**GPI-anchored protein (LOC100499941) in Glycine max**

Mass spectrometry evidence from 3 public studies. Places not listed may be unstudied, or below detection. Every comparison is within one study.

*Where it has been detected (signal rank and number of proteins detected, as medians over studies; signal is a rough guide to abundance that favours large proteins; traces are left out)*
• tempeh (microbial community with Glycine max)  rank 200 of 1100 (1 study)
• alternative protein food  rank 500 of 4300 (1 study)
• seed  rank 480 of 3500 (1 study)
• tofu  rank 790 of 1300 (1 study)